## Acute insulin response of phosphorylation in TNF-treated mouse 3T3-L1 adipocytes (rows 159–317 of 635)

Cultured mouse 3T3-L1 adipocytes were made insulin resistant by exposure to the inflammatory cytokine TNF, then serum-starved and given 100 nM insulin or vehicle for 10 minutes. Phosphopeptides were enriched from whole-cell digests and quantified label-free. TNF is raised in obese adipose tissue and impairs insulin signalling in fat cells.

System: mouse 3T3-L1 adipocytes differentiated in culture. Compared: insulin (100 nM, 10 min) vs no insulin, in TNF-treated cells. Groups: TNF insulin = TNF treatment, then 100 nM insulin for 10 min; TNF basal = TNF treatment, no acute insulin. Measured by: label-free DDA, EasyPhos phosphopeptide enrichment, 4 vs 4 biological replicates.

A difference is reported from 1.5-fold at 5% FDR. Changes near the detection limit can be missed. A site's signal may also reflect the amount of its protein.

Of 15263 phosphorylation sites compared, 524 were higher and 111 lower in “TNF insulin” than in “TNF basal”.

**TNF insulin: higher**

| gene | residue | protein id | fold change | q |
| --- | --- | --- | --- | --- |
| Tns1 | S1054 | E9Q0S6 | 9.2x | 0.0001 |
| Hip1 | S320 | Q8VD75 | 9.2x | 0.04 |
| Usp24 | S1296 | B1AY13 | 9.1x | 0.0009 |
| Nfix | S265 | P70257 | 9x | 0.0002 |
| Mtss2 | Y567 | Q6P9S0 | 9x | 0.0002 |
| Phf3 | S658 | B2RQG2 | 8.9x | 0.0005 |
| Rbfox2 | Y68 | Q8BP71 | 8.9x | 0.005 |
| Nelfa | T277 | Q8BG30 | 8.9x | 0.02 |
| Jpt2 | S97 | Q6PGH2 | 8.8x | 0.005 |
| Iws1 | S666 | Q8C1D8 | 8.8x | 0.01 |
| Eef2k | S70 | O08796 | 8.8x | 0.006 |
| Tasor | S339 | Q69ZR9 | 8.7x | 0.03 |
| Mast2 | S149 | Q60592 | 8.6x | 0.0001 |
| Zdhhc5 | Y396 | Q8VDZ4 | 8.5x | 0.03 |
| Chd1 | S1619 | P40201 | 8.4x | 0.007 |
| Eef2k | T71 | O08796 | 8.3x | 0.03 |
| Plin3 | S245 | Q9DBG5 | 8.2x | 0.0001 |
| Dmtn | S29 | Q9WV69 | 8.2x | 0.01 |
| Patl1 | S179 | Q3TC46 | 8x | 0.0002 |
| Zc3h11a | S289 | Q6NZF1 | 7.9x | 0.0001 |
| Gsk3b | S9 | Q9WV60 | 7.9x | 0.001 |
| Flnc | S2234 | Q8VHX6 | 7.9x | 0.0002 |
| Sash1 | S1020 | P59808 | 7.8x | 0.002 |
| Wfs1 | S11 | P56695 | 7.8x | 0.0009 |
| Wfs1 | S9 | P56695 | 7.8x | 0.0009 |
| Tbc1d4 | S577 | Q8BYJ6 | 7.8x | 0.007 |
| Pcbp1 | S264 | P60335 | 7.8x | 0.009 |
| Slc9a1 | T784 | Q61165 | 7.7x | 0.003 |
| Irs1 | S325 | P35569 | 7.7x | 0.003 |
| Zc3h11a | S740 | Q6NZF1 | 7.6x | 0.007 |
| Pdpk1 | S43 | Q9Z2A0 | 7.6x | 0.03 |
| Prkaa1 | S496 | Q5EG47 | 7.5x | 0.0002 |
| Ccdc50 | T28 | Q810U5 | 7.5x | 0.01 |
| Frs2 | Y153 | Q8C180 | 7.5x | 0.02 |
| Spag7 | S202 | Q7TNE3 | 7.4x | 0.001 |
| Bod1l | S632 | E9Q6J5 | 7.4x | 0.0009 |
| Aspscr1 | T278 | Q8VBT9 | 7.4x | 0.05 |
| Patl1 | S184 | Q3TC46 | 7.4x | 0.0004 |
| Pdzd2 | S1818 | E9Q1M1 | 7.3x | 0.0007 |
| Lpin1 | S923 | Q91ZP3 | 7.2x | 0.0007 |
| Srrm2 | S982 | Q8BTI8 | 7.1x | 0.007 |
| Rps6ka5 | Y358 | Q8C050 | 7.1x | 0.02 |
| Bod1l | T2890 | E9Q6J5 | 7.1x | 0.006 |
| Cic | S1080 | Q924A2 | 7x | 0.001 |
| Secisbp2 | S229 | Q3U1C4 | 7x | 0.0001 |
| Abhd15 | S425 | Q5F2F2 | 7x | 0.0002 |
| Ahnak | S4966 | E9Q616 | 7x | 0.02 |
| Raph1 | T614 | F2Z3U3 | 7x | 0.02 |
| Ahnak | S5553 | E9Q616 | 6.9x | 0.0004 |
| Gga2 | S414 | Q6P5E6 | 6.9x | 0.003 |
| Rab11fip2 | S388 | G3XA57 | 6.8x | 0.004 |
| Cabin1 | S2126 | G3X8Q1 | 6.8x | 0.03 |
| Lpin1 | S356 | Q91ZP3 | 6.8x | 0.003 |
| Bcl2l11 | S73 | O54918 | 6.8x | 0.0005 |
| Akap11 | S444 | E9Q774 | 6.7x | 0.002 |
| Pikfyve | S23 | Q9Z1T6 | 6.7x | 0.04 |
| Zc3hc1 | S406 | Q80YV2 | 6.7x | 0.002 |
| Tnks1bp1 | S869 | P58871 | 6.6x | 0.0001 |
| Nfia | S396 | Q02780 | 6.6x | 0.01 |
| Atl2 | S24 | Q6PA06 | 6.5x | 0.02 |
| Akap12 | S270 | Q9WTQ5 | 6.5x | 0.001 |
| Adam17 | T790 | Q9Z0F8 | 6.4x | 0.02 |
| Phf8 | S984 | Q80TJ7 | 6.4x | 0.0009 |
| Jund | S90 | P15066 | 6.4x | 0.002 |
| Ranbp2 | T2342 | Q9ERU9 | 6.4x | 0.05 |
| Clcc1 | S429 and/or S433 | Q99LI2 | 6.3x | 0.006 |
| Larp1 | S743 | Q6ZQ58 | 6.3x | 0.002 |
| Tnks1bp1 | T1025 | P58871 | 6.3x | 0.006 |
| Bod1l | S236 | E9Q6J5 | 6.2x | 0.002 |
| Ahnak | S136 | E9Q616 | 6.2x | 0.0005 |
| Bod1l | S2907 | E9Q6J5 | 6.2x | 0.01 |
| Mrtfa | S41 | Q8K4J6 | 6.1x | 0.001 |
| Slc9a1 | S787 | Q61165 | 6.1x | 0.05 |
| Tnks1bp1 | S1022 | P58871 | 6.1x | 0.0003 |
| Cic | S2299 | Q924A2 | 6.1x | 0.03 |
| Plekhf2 | S226 | Q91WB4 | 6x | 0.0001 |
| Tax1bp3 | S2 | Q9DBG9 | 6x | 0.04 |
| Cep170 | S463 | Q6A065 | 6x | 0.02 |
| Phactr4 | S145 | Q501J7 | 6x | 0.008 |
| Bod1l | S637 | E9Q6J5 | 5.9x | 0.03 |
| Pnn | S96 | O35691 | 5.9x | 0.002 |
| Tacc1 | S376 | Q6Y685 | 5.9x | 0.0004 |
| Phf14 | S828 | Q9D4H9 | 5.9x | 0.0002 |
| Hspa12b | S276 | Q9CZJ2 | 5.8x | 0.01 |
| Ube2h | S3 and/or S5 | P62257 | 5.8x | 0.0001 |
| Slc9a1 | S801 | Q61165 | 5.7x | 0.03 |
| Mindy1 | S103 | Q76LS9 | 5.7x | 0.0002 |
| Ppp1r12c | S411 | Q3UMT1 | 5.7x | 0.0002 |
| Cic | T2277 | Q924A2 | 5.6x | 0.004 |
| Wbp11 | S600 | Q923D5 | 5.6x | 0.0003 |
| Eif4ebp1 | T69 | Q60876 | 5.6x | 0.003 |
| Ranbp3 | S58 | Q9CT10 | 5.6x | 0.0001 |
| Cttnbp2nl | S562 | Q99LJ0 | 5.5x | 0.04 |
| Irs1 | S265 | P35569 | 5.5x | 0.0008 |
| Mical3 | T684 | Q8CJ19 | 5.5x | 0.05 |
| Eif4enif1 | S373 | Q9EST3 | 5.4x | 0.02 |
| Gab1 | S420 | Q9QYY0 | 5.3x | 0.002 |
| Utrn | S3295 | E9Q6R7 | 5.3x | 0.01 |
| Hnrnpa1 | S199 | P49312 | 5.3x | 0.0002 |
| Tbc1d4 | S348 | Q8BYJ6 | 5.3x | 0.005 |
| Plekhg3 | S1138 | Q4VAC9 | 5.3x | 0.03 |
| Ppp1r18 | S224 | Q8BQ30 | 5.3x | 0.006 |
| Mapk8ip3 | S603 | Q9ESN9 | 5.3x | 0.002 |
| Crtc2 | S493 | Q3U182 | 5.3x | 0.03 |
| Vmn1r210 | S153 | Q8R274 | 5.2x | 0.001 |
| Mknk2 | S74 | Q8CDB0 | 5.2x | 0.02 |
| Prkag2 | S71 | Q91WG5 | 5.2x | 0.009 |
| Ahnak | S4906 | E9Q616 | 5.2x | 0.008 |
| Gorab | S87 | Q8BRM2 | 5.2x | 0.03 |
| Larp1b | S184 | F6U5V1 | 5.2x | 0.001 |
| Trim33 | S1134 | Q99PP7 | 5.2x | 0.02 |
| Arhgef12 | S341 | Q8R4H2 | 5.2x | 0.0002 |
| Pcbp2 | S268 | Q61990 | 5.2x | 0.0007 |
| Ankrd11 | S1623 | E9Q4F7 | 5.1x | 0.03 |
| Sik2 | S545 | Q8CFH6 | 5.1x | 0.001 |
| Mff | T112 | Q6PCP5 | 5.1x | 0.007 |
| Nfia | S303 | Q02780 | 5.1x | 0.02 |
| Cmtm4 | T208 | Q8CJ61 | 5.1x | 0.04 |
| Zc3h14 | S309 | Q8BJ05 | 5.1x | 0.0004 |
| Phf2 | S622 | Q9WTU0 | 5.1x | 0.0002 |
| Shc1 | S139 | P98083 | 5x | 0.004 |
| Dennd1b | S633 | Q3U1T9 | 5x | 0.003 |
| Mical3 | S1216 | Q8CJ19 | 5x | 0.0002 |
| Scrib | S1287 | Q80U72 | 5x | 0.002 |
| Ankib1 | S906 | Q6ZPS6 | 5x | 0.005 |
| MGI:2138299 | S193 | Q922M7 | 5x | 0.001 |
| Zfp36l2 | S127 | P23949 | 5x | 0.0008 |

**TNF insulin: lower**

| gene | site | protein id | fold change | q |
| --- | --- | --- | --- | --- |
| Map3k7 | S412 | Q62073 | 2x | 0.02 |
| Ripk2 | S411 | P58801 | 2x | 0.03 |
| Klc1 | S520 and/or S523 | O88447 | 2x | 0.02 |
| Khdrbs1 | S58 | Q60749 | 2x | 0.009 |
| Phldb1 | S553 | Q6PDH0 | 2x | 0.02 |
| Sh3pxd2a | S812 | O89032 | 2x | 0.007 |
| Atxn2l | S683 | Q7TQH0 | 2x | 0.04 |
| Irs1 | S343 | P35569 | 2x | 0.03 |
| Cep170b | T338 | Q80U49 | 1.9x | 0.03 |
| Cep170b | S340 | Q80U49 | 1.9x | 0.03 |
| Dlc1 | S89 | Q9R0Z9 | 1.9x | 0.008 |
| Kif13b | S1799 | A0A286YCV9 | 1.9x | 0.008 |
| Ube2j1 | S266 | Q9JJZ4 | 1.9x | 0.01 |
| Gtf2f1 | S385 | Q3THK3 | 1.9x | 0.04 |
| Gtf2f1 | T389 | Q3THK3 | 1.9x | 0.04 |
| Ahnak | S2948 | E9Q616 | 1.8x | 0.03 |
| Mast3 | S1215 | Q3U214 | 1.8x | 0.05 |
| Sufu | S342 | Q9Z0P7 | 1.8x | 0.03 |
| Msl3 | S404 | Q9WVG9 | 1.8x | 0.02 |
| Ahnak | S5512 | E9Q616 | 1.8x | 0.03 |
| Ahnak | T5590 | E9Q616 | 1.8x | 0.05 |
| Spast | S243 | Q9QYY8 | 1.7x | 0.02 |
| Vti1b | S145 | O88384 | 1.7x | 0.02 |
| Mia3 | S1766 | Q8BI84 | 1.7x | 0.02 |
| Plin1 | S433 | Q8CGN5 | 1.7x | 0.02 |
| Rabgef1 | S124 | Q9JM13 | 1.7x | 0.04 |
| Mef2d | S180 | Q63943 | 1.7x | 0.02 |
| Fnbp1 | S299 | Q80TY0 | 1.7x | 0.02 |
| Cep170b | S1122 | Q80U49 | 1.6x | 0.03 |
| Phldb1 | S472 | Q6PDH0 | 1.6x | 0.05 |
| Bcl9l | S931 | Q67FY2 | 1.6x | 0.05 |
| Ahnak | S5555 | E9Q616 | 1.5x | 0.05 |